SARS, Serine--tRNA ligase, cytoplasmic isoform a, Sus scrofa

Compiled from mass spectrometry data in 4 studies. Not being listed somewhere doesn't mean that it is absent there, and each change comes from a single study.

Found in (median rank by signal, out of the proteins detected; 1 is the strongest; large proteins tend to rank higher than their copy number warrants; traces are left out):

* peripheral blood mononuclear cells  no. 370 of 2800 (1 study)
* left atrium  no. 660 of 5200 (1 study)
* right atrium  no. 750 of 5200 (1 study)
* right ventricle  no. 760 of 5000 (1 study)
* left ventricle  no. 780 of 5000 (1 study)
* stomach fundus  no. 560 of 2400 (1 study)
* ileum  no. 680 of 3300 (1 study)
* jejunum  no. 700 of 3500 (1 study)
* stomach pylorus  no. 770 of 3000 (1 study)
* duodenum  no. 870 of 3500 (1 study)
* distal colon  no. 840 of 3200 (1 study)
* proximal colon  no. 1100 of 3500 (1 study)
* granulosa cells  no. 1200 of 4300 (1 study)
* cecum  no. 1300 of 3500 (1 study)